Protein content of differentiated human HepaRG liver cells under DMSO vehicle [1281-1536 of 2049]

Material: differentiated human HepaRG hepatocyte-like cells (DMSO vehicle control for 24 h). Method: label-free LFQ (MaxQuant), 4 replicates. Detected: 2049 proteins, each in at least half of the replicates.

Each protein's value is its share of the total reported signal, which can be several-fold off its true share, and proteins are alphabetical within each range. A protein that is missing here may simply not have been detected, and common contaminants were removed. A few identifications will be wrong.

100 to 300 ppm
ADHFE1 (Hydroxyacid-oxoacid transhydrogenase, mitochondrial) [Q8IWW8]; ADSL (Adenylosuccinate lyase) [P30566]; ALYREF (THO complex subunit 4) [Q86V81]; BPNT1 (3'(2'),5'-bisphosphate nucleotidase 1) [O95861]; CACYBP (Calcyclin-binding protein) [Q9HB71]; CASK (Peripheral plasma membrane protein CASK) [O14936]; CBR4 (3-oxoacyl-[acyl-carrier-protein] reductase) [Q8N4T8]; CHMP5 (Charged multivesicular body protein 5) [Q9NZZ3]; CNN2 (Calponin-2) [Q99439]; CRYL1 (Lambda-crystallin homolog) [Q9Y2S2]; CSDE1 (Cold shock domain-containing protein E1) [O75534]; CSNK2A1/CSNK2A3 (Casein kinase II subunit alpha) [P68400]; CYP2C9 (Cytochrome P450 2C9) [P11712]; DDRGK1 (DDRGK domain-containing protein 1) [Q96HY6]; DNPEP (Aspartyl aminopeptidase) [Q9ULA0]; DUT (Deoxyuridine 5'-triphosphate nucleotidohydrolase, mitochondrial) [P33316].
EDF1 (Endothelial differentiation-related factor 1) [O60869]; ERO1A (ERO1-like protein alpha) [Q96HE7]; FMO5 (Flavin-containing monooxygenase 5) [P49326]; GALNT2 (Polypeptide N-acetylgalactosaminyltransferase 2) [Q10471]; GDI1 (Rab GDP dissociation inhibitor alpha) [P31150]; GET3 (ATPase GET3) [O43681]; GFPT1 (Glutamine--fructose-6-phosphate aminotransferase [isomerizing] 1) [Q06210]; GLRX3 (Glutaredoxin-3) [O76003]; GNMT (Glycine N-methyltransferase) [Q14749]; GPD2 (Glycerol-3-phosphate dehydrogenase, mitochondrial) [P43304]; GRSF1 (G-rich sequence factor 1) [Q12849]; HCCS (Holocytochrome c-type synthase) [P53701]; HNRNPL (Heterogeneous nuclear ribonucleoprotein L) [P14866]; HPRT1 (Hypoxanthine-guanine phosphoribosyltransferase) [P00492]; JPT1 (Jupiter microtubule associated homolog 1) [Q9UK76]; L2HGDH (L-2-hydroxyglutarate dehydrogenase, mitochondrial) [Q9H9P8].
LSS (Lanosterol synthase) [P48449]; MACROD1 (ADP-ribose glycohydrolase MACROD1) [Q9BQ69]; MAN2B1 (Lysosomal alpha-mannosidase) [O00754]; MIX23 (Protein MIX23) [Q4VC31]; MME (Neprilysin) [P08473]; MPDU1 (Mannose-P-dolichol utilization defect 1 protein) [O75352]; MRPL15 (Large ribosomal subunit protein uL15m) [Q9P015]; MRPL3 (Large ribosomal subunit protein uL3m) [P09001]; MRPS17 (Small ribosomal subunit protein uS17m) [Q9Y2R5]; MRPS28 (Small ribosomal subunit protein bS1m) [Q9Y2Q9]; NDUFA3 (NADH dehydrogenase [ubiquinone] 1 alpha subcomplex subunit 3) [O95167]; NDUFS4 (NADH dehydrogenase [ubiquinone] iron-sulfur protein 4, mitochondrial) [O43181]; NIBAN2 (Protein Niban 2) [Q96TA1]; NLN (Neurolysin, mitochondrial) [Q9BYT8]; OSBP (Oxysterol-binding protein 1) [P22059]; PAFAH1B1 (Platelet-activating factor acetylhydrolase IB subunit beta) [P43034].
PALLD (Palladin) [Q8WX93]; PARVA (Alpha-parvin) [Q9NVD7]; PDE12 (2',5'-phosphodiesterase 12) [Q6L8Q7]; PMPCB (Mitochondrial-processing peptidase subunit beta) [O75439]; PRKRA (Interferon-inducible double-stranded RNA-dependent protein kinase activator A) [O75569]; PRPF19 (Pre-mRNA-processing factor 19) [Q9UMS4]; PSMD12 (26S proteasome non-ATPase regulatory subunit 12) [O00232]; RBBP7 (Histone-binding protein RBBP7) [Q16576]; RSU1 (Ras suppressor protein 1) [Q15404]; SACM1L (Phosphatidylinositol-3-phosphatase SAC1) [Q9NTJ5]; SCFD1 (Sec1 family domain-containing protein 1) [Q8WVM8]; SLC2A1 (Solute carrier family 2, facilitated glucose transporter member 1) [P11166]; SLC35A4 (SLC35A4 upstream open reading frame protein) [L0R6Q1]; SNRPC (U1 small nuclear ribonucleoprotein C) [P09234]; SNRPD2 (Small nuclear ribonucleoprotein Sm D2) [P62316]; SNX2 (Sorting nexin-2) [O60749].
SRP54 (Signal recognition particle subunit SRP54) [P61011]; STAT1 (Signal transducer and activator of transcription 1-alpha/beta) [P42224]; STBD1 (Starch-binding domain-containing protein 1) [O95210]; STUB1 (E3 ubiquitin-protein ligase CHIP) [Q9UNE7]; TMED2 (Transmembrane emp24 domain-containing protein 2) [Q15363]; TMPO (Lamina-associated polypeptide 2, isoforms beta/gamma) [P42167]; TTLL12 (Tubulin--tyrosine ligase-like protein 12) [Q14166]; TXNRD2 (Thioredoxin reductase 2, mitochondrial) [Q9NNW7]; UBA5 (Ubiquitin-like modifier-activating enzyme 5) [Q9GZZ9]; UFL1 (E3 UFM1-protein ligase 1) [O94874]; USP5 (Ubiquitin carboxyl-terminal hydrolase 5) [P45974].

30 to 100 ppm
ABCF1 (ATP-binding cassette sub-family F member 1) [Q8NE71]; ACAD8 (Isobutyryl-CoA dehydrogenase, mitochondrial) [Q9UKU7]; ACAD9 (Complex I assembly factor ACAD9, mitochondrial) [Q9H845]; ACOT7 (Cytosolic acyl coenzyme A thioester hydrolase) [O00154]; ACTL8 (Actin-like protein 8) [Q9H568]; ACTR1B (Beta-centractin) [P42025]; AGPS (Alkyldihydroxyacetonephosphate synthase, peroxisomal) [O00116]; ANXA3 (Annexin A3) [P12429]; AP2B1 (AP-2 complex subunit beta) [P63010]; API5 (Apoptosis inhibitor 5) [Q9BZZ5]; ARF3 (ADP-ribosylation factor 3) [P61204]; ARL6IP1 (ADP-ribosylation factor-like protein 6-interacting protein 1) [Q15041]; ARMT1 (Damage-control phosphatase ARMT1) [Q9H993]; ATAD1 (Outer mitochondrial transmembrane helix translocase) [Q8NBU5]; ATP13A1 (Endoplasmic reticulum transmembrane helix translocase) [Q9HD20]; ATP1B3 (Sodium/potassium-transporting ATPase subunit beta-3) [P54709]; ATP2B4 (Plasma membrane calcium-transporting ATPase 4) [P23634]; ATP6V1E1 (V-type proton ATPase subunit E 1) [P36543]; BAG3 (BAG family molecular chaperone regulator 3) [O95817]; BUB3 (Mitotic checkpoint protein BUB3) [O43684]; C3 (Complement C3) [P01024].
C4B/C4A (Complement C4-B) [P0C0L5]; CAPRIN1 (Caprin-1) [Q14444]; CARS1 (Cysteine--tRNA ligase, cytoplasmic) [P49589]; CCDC124 (Coiled-coil domain-containing protein 124) [Q96CT7]; CD44 (CD44 antigen) [P16070]; CD47 (Leukocyte surface antigen CD47) [Q08722]; CKB (Creatine kinase B-type) [P12277]; CNBP (CCHC-type zinc finger nucleic acid binding protein) [P62633]; CNP (2',3'-cyclic-nucleotide 3'-phosphodiesterase) [P09543]; COA6 (Cytochrome c oxidase assembly factor 6 homolog) [Q5JTJ3]; COPS2 (COP9 signalosome complex subunit 2) [P61201]; COPS3 (COP9 signalosome complex subunit 3) [Q9UNS2]; CPNE1 (Copine-1) [Q99829]; CRYM (Ketimine reductase mu-crystallin) [Q14894]; CSTB (Cystatin-B) [P04080]; CUTC (Copper homeostasis protein cutC homolog) [Q9NTM9]; CYFIP1/CYFIP2 (Cytoplasmic FMR1-interacting protein 1) [Q7L576]; DDX19A/DDX19B (ATP-dependent RNA helicase DDX19A) [Q9NUU7]; DHTKD1 (2-oxoadipate dehydrogenase complex component E1) [Q96HY7]; DHX9 (ATP-dependent RNA helicase A) [Q08211]; DIAPH1 (Protein diaphanous homolog 1) [O60610].
DNAJA3 (DnaJ homolog subfamily A member 3, mitochondrial) [Q96EY1]; DNAJB1 (DnaJ homolog subfamily B member 1) [P25685]; DNM2 (Dynamin-2) [P50570]; DPM1 (Dolichol-phosphate mannosyltransferase subunit 1) [O60762]; DUSP3 (Dual specificity protein phosphatase 3) [P51452]; DYNC1LI1 (Cytoplasmic dynein 1 light intermediate chain 1) [Q9Y6G9]; EGFR (Epidermal growth factor receptor) [P00533]; EHD4 (EH domain-containing protein 4) [Q9H223]; EIF3E (Eukaryotic translation initiation factor 3 subunit E) [P60228]; EMD (Emerin) [P50402]; ETF1 (Eukaryotic peptide chain release factor subunit 1) [P62495]; FAM120A (Constitutive coactivator of PPAR-gamma-like protein 1) [Q9NZB2]; FAM136A (Protein FAM136A) [Q96C01]; FARSA (Phenylalanine--tRNA ligase alpha subunit) [Q9Y285]; FARSB (Phenylalanine--tRNA ligase beta subunit) [Q9NSD9]; FDX1 (Adrenodoxin, mitochondrial) [P10109]; FECH (Ferrochelatase, mitochondrial) [P22830]; FGA (Fibrinogen alpha chain) [P02671]; FN3K (Fructosamine-3-kinase) [Q9H479]; G3BP2 (Ras GTPase-activating protein-binding protein 2) [Q9UN86]; GBA1 (Lysosomal acid glucosylceramidase) [P04062].
GFM1 (Elongation factor G, mitochondrial) [Q96RP9]; GFUS (GDP-L-fucose synthase) [Q13630]; GLS (Glutaminase kidney isoform, mitochondrial) [O94925]; GMPS (GMP synthase [glutamine-hydrolyzing]) [P49915]; H1-5 (Histone H1.5) [P16401]; HACL1 (2-hydroxyacyl-CoA lyase 1) [Q9UJ83]; HDHD5 (Haloacid dehalogenase-like hydrolase domain-containing 5) [Q9BXW7]; HNRNPR (Heterogeneous nuclear ribonucleoprotein R) [O43390]; HOGA1 (4-hydroxy-2-oxoglutarate aldolase, mitochondrial) [Q86XE5]; HSPA4L (Heat shock 70 kDa protein 4L) [O95757]; ILVBL (2-hydroxyacyl-CoA lyase 2) [A1L0T0]; IPO5 (Importin-5) [O00410]; ISOC1 (Isochorismatase domain-containing protein 1) [Q96CN7]; LAMTOR1 (Ragulator complex protein LAMTOR1) [Q6IAA8]; LAMTOR2 (Ragulator complex protein LAMTOR2) [Q9Y2Q5]; LAMTOR3 (Ragulator complex protein LAMTOR3) [Q9UHA4]; LRPAP1 (Alpha-2-macroglobulin receptor-associated protein) [P30533]; LSM3 (U6 snRNA-associated Sm-like protein LSm3) [P62310]; MAP2K2 (Dual specificity mitogen-activated protein kinase kinase 2) [P36507]; MAVS (Mitochondrial antiviral-signaling protein) [Q7Z434]; MPC1 (Mitochondrial pyruvate carrier 1) [Q9Y5U8].
MPI (Mannose-6-phosphate isomerase) [P34949]; MRPL4 (Large ribosomal subunit protein uL4m) [Q9BYD3]; MRPL44 (Large ribosomal subunit protein mL44) [Q9H9J2]; MRPL45 (Large ribosomal subunit protein mL45) [Q9BRJ2]; MRPL47 (Large ribosomal subunit protein uL29m) [Q9HD33]; MRPL50 (Large ribosomal subunit protein mL50) [Q8N5N7]; MRPS2 (Small ribosomal subunit protein uS2m) [Q9Y399]; MRPS23 (Small ribosomal subunit protein mS23) [Q9Y3D9]; MRPS31 (Small ribosomal subunit protein mS31) [Q92665]; MRPS5 (Small ribosomal subunit protein uS5m) [P82675]; MRPS7 (Small ribosomal subunit protein uS7m) [Q9Y2R9]; MRPS9 (Small ribosomal subunit protein uS9m) [P82933]; MTX1 (Metaxin-1) [Q13505]; MTX2 (Metaxin-2) [O75431]; MVK (Mevalonate kinase) [Q03426]; MYH10 (Myosin-10) [P35580]; NAA15 (N-alpha-acetyltransferase 15, NatA auxiliary subunit) [Q9BXJ9]; NADK2 (NAD kinase 2, mitochondrial) [Q4G0N4]; NAXD (ATP-dependent (S)-NAD(P)H-hydrate dehydratase) [Q8IW45]; NDUFA7 (NADH dehydrogenase [ubiquinone] 1 alpha subcomplex subunit 7) [O95182]; NDUFAF2 (NADH dehydrogenase [ubiquinone] 1 alpha subcomplex assembly factor 2) [Q8N183].
NDUFAF3 (NADH dehydrogenase [ubiquinone] 1 alpha subcomplex assembly factor 3) [Q9BU61]; NDUFB7 (NADH dehydrogenase [ubiquinone] 1 beta subcomplex subunit 7) [P17568]; NIPSNAP2 (Protein NipSnap homolog 2) [O75323]; NUDT16 (U8 snoRNA-decapping enzyme) [Q96DE0]; NUDT2 (Bis(5'-nucleosyl)-tetraphosphatase [asymmetrical]) [P50583]; OPA3 (Optic atrophy 3 protein) [Q9H6K4]; PAK2 (Serine/threonine-protein kinase PAK 2) [Q13177]; PEF1 (Peflin) [Q9UBV8]; PGAM5 (Serine/threonine-protein phosphatase PGAM5, mitochondrial) [Q96HS1]; PKLR (Pyruvate kinase PKLR) [P30613]; PMVK (Phosphomevalonate kinase) [Q15126]; PON3 (Serum paraoxonase/lactonase 3) [Q15166]; PPIL1 (Peptidyl-prolyl cis-trans isomerase-like 1) [Q9Y3C6]; PPM1A (Protein phosphatase 1A) [P35813]; PPP1R7 (Protein phosphatase 1 regulatory subunit 7) [Q15435]; PPP2R2A (Serine/threonine-protein phosphatase 2A 55 kDa regulatory subunit B alpha isoform) [P63151]; PPP5C (Serine/threonine-protein phosphatase 5) [P53041]; PRKAA1 (5'-AMP-activated protein kinase catalytic subunit alpha-1) [Q13131]; PRPSAP2 (Phosphoribosyl pyrophosphate synthase-associated protein 2) [O60256]; PRRC1 (Protein PRRC1) [Q96M27]; PRXL2A (Peroxiredoxin-like 2A) [Q9BRX8].
PSMB8 (Proteasome subunit beta type-8) [P28062]; PSMD8 (26S proteasome non-ATPase regulatory subunit 8) [P48556]; PSME3 (Proteasome activator complex subunit 3) [P61289]; PTCD3 (Small ribosomal subunit protein mS39) [Q96EY7]; PTPA (Serine/threonine-protein phosphatase 2A activator) [Q15257]; PTRH2 (Peptidyl-tRNA hydrolase 2, mitochondrial) [Q9Y3E5]; RAB13 (Ras-related protein Rab-13) [P51153]; RAP1A (Ras-related protein Rap-1A) [P62834]; RCN2 (Reticulocalbin-2) [Q14257]; RDH5 (Retinol dehydrogenase 5) [Q92781]; RETSAT (All-trans-retinol 13,14-reductase) [Q6NUM9]; RHOG (Rho-related GTP-binding protein RhoG) [P84095]; RHOT2 (Mitochondrial Rho GTPase 2) [Q8IXI1]; RNASET2 (Ribonuclease T2) [O00584]; RTN4IP1 (NAD(P)H oxidoreductase RTN4IP1, mitochondrial) [Q8WWV3]; SAR1A (Small COPII coat GTPase SAR1A) [Q9NR31]; SCAMP3 (Secretory carrier-associated membrane protein 3) [O14828]; SCPEP1 (Retinoid-inducible serine carboxypeptidase) [Q9HB40]; SDHD (Succinate dehydrogenase [ubiquinone] cytochrome b small subunit, mitochondrial) [O14521]; SF1 (Splicing factor 1) [Q15637]; SIAE (Sialate O-acetylesterase) [Q9HAT2].
SLC39A7 (Zinc transporter SLC39A7) [Q92504]; SMS (Spermine synthase) [P52788]; SRM (Spermidine synthase) [P19623]; SRP68 (Signal recognition particle subunit SRP68) [Q9UHB9]; SRP72 (Signal recognition particle subunit SRP72) [O76094]; SRSF5 (Serine/arginine-rich splicing factor 5) [Q13243]; SSR3 (Translocon-associated protein subunit gamma) [Q9UNL2]; STAM/STAM2 (Signal transducing adapter molecule 1) [Q92783]; SUGT1 (Protein SGT1 homolog) [Q9Y2Z0]; SYAP1 (Synapse-associated protein 1) [Q96A49]; TBCB (Tubulin-folding cofactor B) [Q99426]; TBRG4 (FAST kinase domain-containing protein 4) [Q969Z0]; TCERG1 (Transcription elongation regulator 1) [O14776]; THEM6 (Protein THEM6) [Q8WUY1]; THNSL1 (Threonine synthase-like 1) [Q8IYQ7]; TNS3 (Tensin-3) [Q68CZ2]; TOM1 (Target of Myb1 membrane trafficking protein) [O60784]; TOR1AIP1 (Torsin-1A-interacting protein 1) [Q5JTV8]; TPD52 (Tumor protein D52) [P55327]; TPM4 (Tropomyosin alpha-4 chain) [P67936]; TPMT (Thiopurine S-methyltransferase) [P51580].
TWF2 (Twinfilin-2) [Q6IBS0]; UBA2 (SUMO-activating enzyme subunit 2) [Q9UBT2]; UBAP2L (Ubiquitin-associated protein 2-like) [Q14157]; UBXN1 (UBX domain-containing protein 1) [Q04323]; UCHL3 (Ubiquitin carboxyl-terminal hydrolase isozyme L3) [P15374]; UFC1 (Ubiquitin-fold modifier-conjugating enzyme 1) [Q9Y3C8]; UPP1 (Uridine phosphorylase 1) [Q16831]; VASP (Vasodilator-stimulated phosphoprotein) [P50552]; VAT1 (Synaptic vesicle membrane protein VAT-1 homolog) [Q99536]; VTA1 (Vacuolar protein sorting-associated protein VTA1 homolog) [Q9NP79]; XPNPEP1 (Xaa-Pro aminopeptidase 1) [Q9NQW7]; YARS1 (Tyrosine--tRNA ligase, cytoplasmic) [P54577]; ZYX (Zyxin) [Q15942].